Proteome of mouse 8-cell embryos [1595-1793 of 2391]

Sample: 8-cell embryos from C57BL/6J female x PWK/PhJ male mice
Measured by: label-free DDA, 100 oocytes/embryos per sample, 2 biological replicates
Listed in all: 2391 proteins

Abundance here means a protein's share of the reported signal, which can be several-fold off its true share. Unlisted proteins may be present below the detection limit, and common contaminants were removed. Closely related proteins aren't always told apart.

| gene | protein | abundance (ppm) | detected in |
| --- | --- | --- | --- |
| Rprd1b | Regulation of nuclear pre-mRNA domain-containing protein 1B | 15 | 2/2 |
| Adprs | ADP-ribosylhydrolase ARH3 | 15 | 2/2 |
| Acadm | Medium-chain specific acyl-CoA dehydrogenase, mitochondrial | 15 | 2/2 |
| Sec61g | Protein transport protein Sec61 subunit gamma | 15 | 2/2 |
| Ndufc2 | NADH dehydrogenase [ubiquinone] 1 subunit C2 | 15 | 2/2 |
| Clpp | ATP-dependent Clp protease proteolytic subunit, mitochondrial | 15 | 1/2 |
| Ythdf2 | YTH domain-containing family protein 2 | 15 | 2/2 |
| Stt3a | Dolichyl-diphosphooligosaccharide--protein glycosyltransferase subunit STT3A | 15 | 2/2 |
| Ndufa13 | NADH dehydrogenase [ubiquinone] 1 alpha subcomplex subunit 13 | 15 | 2/2 |
| Zwilch | Protein zwilch homolog | 15 | 2/2 |
| Lpcat1 | Lysophosphatidylcholine acyltransferase 1 | 15 | 2/2 |
| Glo1 | Lactoylglutathione lyase | 15 | 1/2 |
| Znf622 | Cytoplasmic 60S subunit biogenesis factor ZNF622 | 15 | 2/2 |
| Uggt1 | UDP-glucose:glycoprotein glucosyltransferase 1 | 15 | 1/2 |
| Ubr2 | E3 ubiquitin-protein ligase UBR2 | 15 | 2/2 |
| Mrrf | Ribosome-recycling factor, mitochondrial | 15 | 2/2 |
| Arf6 | ADP-ribosylation factor 6 | 15 | 2/2 |
| Exosc8 | Exosome complex component RRP43 | 15 | 2/2 |
| Prkaca | cAMP-dependent protein kinase catalytic subunit alpha | 15 | 2/2 |
| Tbl3 | Transducin beta-like protein 3 | 14 | 2/2 |
| Mix23 | Protein MIX23 | 14 | 1/2 |
| Ube4b | Ubiquitin conjugation factor E4 B | 14 | 2/2 |
| Gltp | Glycolipid transfer protein | 14 | 2/2 |
| Vti1b | Vesicle transport through interaction with t-SNAREs homolog 1B | 14 | 1/2 |
| Dbnl | Drebrin-like protein | 14 | 1/2 |
| Uvrag | UV radiation resistance-associated protein | 14 | 2/2 |
| Hsdl1 | Inactive hydroxysteroid dehydrogenase-like protein 1 | 14 | 2/2 |
| Cip2a | Protein CIP2A | 14 | 2/2 |
| Bola1 | BolA-like protein 1 | 14 | 1/2 |
| Wwc2 | Protein WWC2 | 14 | 2/2 |
| Tra2b | Transformer-2 protein homolog beta | 14 | 1/2 |
| Map2k2 | Dual specificity mitogen-activated protein kinase kinase 2 | 14 | 1/2 |
| Baiap2l1 | BAR/IMD domain-containing adapter protein 2-like 1 | 14 | 1/2 |
| Prep | Prolyl endopeptidase | 14 | 2/2 |
| Phf5a | PHD finger-like domain-containing protein 5A | 14 | 1/2 |
| Atp2b1/Atp2b4 | Plasma membrane calcium-transporting ATPase 1 | 14 | 2/2 |
| Iscu | Iron-sulfur cluster assembly enzyme ISCU | 14 | 2/2 |
| Trmt112 | Multifunctional methyltransferase subunit TRM112-like protein | 14 | 1/2 |
| Nup107 | Nuclear pore complex protein Nup107 | 14 | 2/2 |
| Ddx46 | Probable ATP-dependent RNA helicase DDX46 | 14 | 2/2 |
| Snrpd2 | Small nuclear ribonucleoprotein Sm D2 | 14 | 1/2 |
| Ppip5k2 | Inositol hexakisphosphate and diphosphoinositol-pentakisphosphate kinase 2 | 14 | 2/2 |
| Dera | Deoxyribose-phosphate aldolase | 14 | 2/2 |
| Snx27 | Sorting nexin-27 | 14 | 2/2 |
| Hacd3 | Very-long-chain (3R)-3-hydroxyacyl-CoA dehydratase 3 | 14 | 1/2 |
| Becn1 | Beclin-1 | 14 | 1/2 |
| Cutc | Copper homeostasis protein cutC homolog | 14 | 2/2 |
| Ppp4c | Serine/threonine-protein phosphatase 4 catalytic subunit | 14 | 2/2 |
| Sf3a1 | Splicing factor 3A subunit 1 | 14 | 2/2 |
| Slc39a4 | Zinc transporter ZIP4 | 14 | 2/2 |
| Myl1/Myl3 | Myosin light chain 1/3, skeletal muscle isoform | 14 | 1/2 |
| Ermp1 | Endoplasmic reticulum metallopeptidase 1 | 14 | 2/2 |
| Btf3 | Transcription factor BTF3 | 14 | 1/2 |
| Acad9 | Complex I assembly factor ACAD9, mitochondrial | 14 | 1/2 |
| Gale | UDP-glucose 4-epimerase | 13 | 2/2 |
| Sf3a3 | Splicing factor 3A subunit 3 | 13 | 2/2 |
| Bdh1 | D-beta-hydroxybutyrate dehydrogenase, mitochondrial | 13 | 2/2 |
| Wdr18 | WD repeat-containing protein 18 | 13 | 2/2 |
| Igf2bp2 | Insulin-like growth factor 2 mRNA-binding protein 2 | 13 | 2/2 |
| Lman1 | Protein ERGIC-53 | 13 | 1/2 |
| Rpa2 | Replication protein A 32 kDa subunit | 13 | 1/2 |
| Tmem41b | Transmembrane protein 41B | 13 | 1/2 |
| Mpc2 | Mitochondrial pyruvate carrier 2 | 13 | 2/2 |
| Scamp1 | Secretory carrier-associated membrane protein 1 | 13 | 1/2 |
| Otub2 | Ubiquitin thioesterase OTUB2 | 13 | 2/2 |
| Api5 | Apoptosis inhibitor 5 | 13 | 1/2 |
| Golga2 | Golgin subfamily A member 2 | 13 | 1/2 |
| Lyar | Cell growth-regulating nucleolar protein | 13 | 1/2 |
| Kyat3 | Kynurenine--oxoglutarate transaminase 3 | 13 | 2/2 |
| Dnajc5 | DnaJ homolog subfamily C member 5 | 13 | 2/2 |
| Shcbp1 | SHC SH2 domain-binding protein 1 | 13 | 2/2 |
| Stam2 | Signal transducing adapter molecule 2 | 13 | 2/2 |
| Vrk1 | Serine/threonine-protein kinase VRK1 | 13 | 2/2 |
| Ccdc117 | Coiled-coil domain-containing protein 117 | 13 | 2/2 |
| Dipk2a | Divergent protein kinase domain 2A | 13 | 2/2 |
| Uap1l1 | UDP-N-acetylhexosamine pyrophosphorylase-like protein 1 | 13 | 2/2 |
| Chmp2a | Charged multivesicular body protein 2a | 13 | 1/2 |
| Gtf2f1 | General transcription factor IIF subunit 1 | 13 | 2/2 |
| Pla2g15 | Lysosomal phospholipase A and acyltransferase | 13 | 1/2 |
| Cdc5l | Cell division cycle 5-like protein | 13 | 2/2 |
| Ndufa8 | NADH dehydrogenase [ubiquinone] 1 alpha subcomplex subunit 8 | 13 | 1/2 |
| Napg | Gamma-soluble NSF attachment protein | 13 | 2/2 |
| Fnta | Protein farnesyltransferase/geranylgeranyltransferase type-1 subunit alpha | 13 | 2/2 |
| Mlf2 | Myeloid leukemia factor 2 | 13 | 2/2 |
| Coro1b | Coronin-1B | 13 | 1/2 |
| Psme4 | Proteasome activator complex subunit 4 | 13 | 2/2 |
| Arpc1a | Actin-related protein 2/3 complex subunit 1A | 13 | 2/2 |
| Stx17 | Syntaxin-17 | 13 | 1/2 |
| Get4 | Golgi to ER traffic protein 4 homolog | 13 | 1/2 |
| Cyfip1 | Cytoplasmic FMR1-interacting protein 1 | 12 | 2/2 |
| Chchd4 | Mitochondrial intermembrane space import and assembly protein 40 | 12 | 1/2 |
| Uap1 | UDP-N-acetylhexosamine pyrophosphorylase | 12 | 2/2 |
| Guk1 | Guanylate kinase | 12 | 1/2 |
| Ubtf | Nucleolar transcription factor 1 | 12 | 2/2 |
| Ctsa | Lysosomal protective protein | 12 | 2/2 |
| Gsta2/Gsta1 | Glutathione S-transferase A2 | 12 | 1/2 |
| Pex1 | Peroxisomal ATPase PEX1 | 12 | 2/2 |
| Fam98a | Protein FAM98A | 12 | 1/2 |
| Ptpn23 | Tyrosine-protein phosphatase non-receptor type 23 | 12 | 2/2 |
| Gsto1 | Glutathione S-transferase omega-1 | 12 | 1/2 |
| Tbcb | Tubulin-folding cofactor B | 12 | 1/2 |
| Bcl2l13 | Bcl-2-like protein 13 | 12 | 1/2 |
| Gtse1 | G2 and S phase-expressed protein 1 | 12 | 2/2 |
| Fam107b | Protein FAM107B | 12 | 2/2 |
| Ndufaf7 | Protein arginine methyltransferase NDUFAF7, mitochondrial | 12 | 2/2 |
| Ctsc | Dipeptidyl peptidase 1 | 12 | 1/2 |
| Cacybp | Calcyclin-binding protein | 12 | 1/2 |
| Gja1 | Gap junction alpha-1 protein | 12 | 1/2 |
| Nt5c3b | 7-methylguanosine phosphate-specific 5'-nucleotidase | 12 | 1/2 |
| Chp1 | Calcineurin B homologous protein 1 | 12 | 2/2 |
| Hdhd5 | Haloacid dehalogenase-like hydrolase domain-containing 5 | 12 | 2/2 |
| Znf207 | BUB3-interacting and GLEBS motif-containing protein ZNF207 | 12 | 1/2 |
| Srrm1 | Serine/arginine repetitive matrix protein 1 | 12 | 1/2 |
| Accsl | Probable inactive 1-aminocyclopropane-1-carboxylate synthase-like protein 2 | 12 | 1/2 |
| Bcap31 | B-cell receptor-associated protein 31 | 12 | 1/2 |
| Ncstn | Nicastrin | 12 | 1/2 |
| Kif2a | Kinesin-like protein KIF2A | 12 | 2/2 |
| Fscn1 | Fascin | 12 | 1/2 |
| Senp8 | Sentrin-specific protease 8 | 12 | 2/2 |
| Thumpd1 | THUMP domain-containing protein 1 | 12 | 1/2 |
| Xrcc5 | X-ray repair cross-complementing protein 5 | 12 | 1/2 |
| Nras | GTPase NRas | 12 | 2/2 |
| Septin11 | Septin-11 | 12 | 1/2 |
| Stbd1 | Starch-binding domain-containing protein 1 | 12 | 1/2 |
| Flad1 | FAD synthase | 12 | 1/2 |
| Lsm14a | Protein LSM14 homolog A | 12 | 1/2 |
| Pmpca | Mitochondrial-processing peptidase subunit alpha | 12 | 2/2 |
| Sorbs1 | Sorbin and SH3 domain-containing protein 1 | 12 | 2/2 |
| Arl8a | ADP-ribosylation factor-like protein 8A | 11 | 2/2 |
| Pter | N-acetyltaurine hydrolase | 11 | 1/2 |
| Pdcd6 | Programmed cell death protein 6 | 11 | 1/2 |
| Rmc1 | Regulator of MON1-CCZ1 complex | 11 | 2/2 |
| Lrrfip2 | Leucine-rich repeat flightless-interacting protein 2 | 11 | 2/2 |
| Srpk1 | SRSF protein kinase 1 | 11 | 1/2 |
| Gtpbp4 | GTP-binding protein 4 | 11 | 2/2 |
| Pls3 | Plastin-3 | 11 | 1/2 |
| Rpl34 | Large ribosomal subunit protein eL34 | 11 | 1/2 |
| Hint2 | Adenosine 5'-monophosphoramidase HINT2 | 11 | 1/2 |
| Ndufa7 | NADH dehydrogenase [ubiquinone] 1 alpha subcomplex subunit 7 | 11 | 1/2 |
| Wdr77 | Methylosome protein WDR77 | 11 | 1/2 |
| Crabp2 | Cellular retinoic acid-binding protein 2 | 11 | 2/2 |
| Snrnp70 | U1 small nuclear ribonucleoprotein 70 kDa | 11 | 1/2 |
| Psme3ip1 | PSME3-interacting protein | 11 | 2/2 |
| Atp5mf | ATP synthase F(0) complex subunit f, mitochondrial | 11 | 1/2 |
| Srrt | Serrate RNA effector molecule homolog | 11 | 2/2 |
| Aacs | Acetoacetyl-CoA synthetase | 11 | 1/2 |
| Nubpl | Iron-sulfur cluster transfer protein NUBPL | 11 | 1/2 |
| Smc3 | Structural maintenance of chromosomes protein 3 | 11 | 2/2 |
| Rbm19 | Probable RNA-binding protein 19 | 11 | 1/2 |
| Tom1l2 | TOM1-like protein 2 | 11 | 2/2 |
| Myg1 | MYG1 exonuclease | 11 | 2/2 |
| Acadsb | Short/branched chain specific acyl-CoA dehydrogenase, mitochondrial | 11 | 1/2 |
| Luc7l | Putative RNA-binding protein Luc7-like 1 | 11 | 1/2 |
| Fam98b | Protein FAM98B | 11 | 2/2 |
| Ndufb8 | NADH dehydrogenase [ubiquinone] 1 beta subcomplex subunit 8, mitochondrial | 11 | 1/2 |
| Bsg | Basigin | 11 | 1/2 |
| Chek1 | Serine/threonine-protein kinase Chk1 | 11 | 2/2 |
| Cmpk2 | UMP-CMP kinase 2, mitochondrial | 10 | 2/2 |
| Calb1 | Calbindin | 10 | 1/2 |
| Eef1e1 | Eukaryotic translation elongation factor 1 epsilon-1 | 10 | 2/2 |
| Pttg1ip | Pituitary tumor-transforming gene 1 protein-interacting protein | 10 | 1/2 |
| Cyth2 | Cytohesin-2 | 10 | 1/2 |
| Cryz | Quinone oxidoreductase | 10 | 1/2 |
| Rpl35 | Large ribosomal subunit protein uL29 | 10 | 1/2 |
| Hras | GTPase HRas | 10 | 1/2 |
| Timm50 | Mitochondrial import inner membrane translocase subunit TIM50 | 10 | 2/2 |
| Tma16 | Translation machinery-associated protein 16 | 10 | 2/2 |
| Rictor | Rapamycin-insensitive companion of mTOR | 10 | 2/2 |
| Txndc9 | Thioredoxin domain-containing protein 9 | 10 | 1/2 |
| Rubcn | Run domain Beclin-1-interacting and cysteine-rich domain-containing protein | 10 | 1/2 |
| Capn7 | Calpain-7 | 10 | 2/2 |
| Wdr46 | WD repeat-containing protein 46 | 10 | 2/2 |
| Synj2bp | Synaptojanin-2-binding protein | 9.9 | 1/2 |
| Ahcyl2 | Putative adenosylhomocysteinase 3 | 9.9 | 2/2 |
| Rnps1 | RNA-binding protein with serine-rich domain 1 | 9.9 | 1/2 |
| Myo1c | Unconventional myosin-Ic | 9.9 | 1/2 |
| Abhd12 | Lysophosphatidylserine lipase ABHD12 | 9.9 | 1/2 |
| Nup43 | Nucleoporin Nup43 | 9.9 | 1/2 |
| Mat1a | S-adenosylmethionine synthase isoform type-1 | 9.8 | 1/2 |
| Reep2 | Receptor expression-enhancing protein 2 | 9.8 | 1/2 |
| Mars1 | Methionine--tRNA ligase, cytoplasmic | 9.7 | 1/2 |
| Cobll1 | Cordon-bleu protein-like 1 | 9.7 | 2/2 |
| Lsm12 | Protein LSM12 | 9.7 | 1/2 |
| Tax1bp1 | Tax1-binding protein 1 homolog | 9.7 | 1/2 |
| Rwdd1 | RWD domain-containing protein 1 | 9.7 | 1/2 |
| Rb1cc1 | RB1-inducible coiled-coil protein 1 | 9.7 | 1/2 |
| Nifk | MKI67 FHA domain-interacting nucleolar phosphoprotein | 9.6 | 1/2 |
| Mtarc2 | Mitochondrial amidoxime reducing component 2 | 9.6 | 2/2 |
| Coq9 | Ubiquinone biosynthesis protein COQ9, mitochondrial | 9.6 | 1/2 |
| Rnf25 | E3 ubiquitin-protein ligase RNF25 | 9.6 | 1/2 |
| Ndufa5 | NADH dehydrogenase [ubiquinone] 1 alpha subcomplex subunit 5 | 9.6 | 1/2 |
| Epb41l5 | Band 4.1-like protein 5 | 9.6 | 1/2 |
| Ubp1 | Upstream-binding protein 1 | 9.5 | 2/2 |
| Dennd4c | DENN domain-containing protein 4C | 9.5 | 2/2 |
| Cxadr | Coxsackievirus and adenovirus receptor homolog | 9.4 | 1/2 |
| Isoc1 | Isochorismatase domain-containing protein 1 | 9.4 | 1/2 |
| Dusp12 | Dual specificity protein phosphatase 12 | 9.3 | 1/2 |
| Snx18 | Sorting nexin-18 | 9.3 | 2/2 |
| Sytl4 | Synaptotagmin-like protein 4 | 9.3 | 1/2 |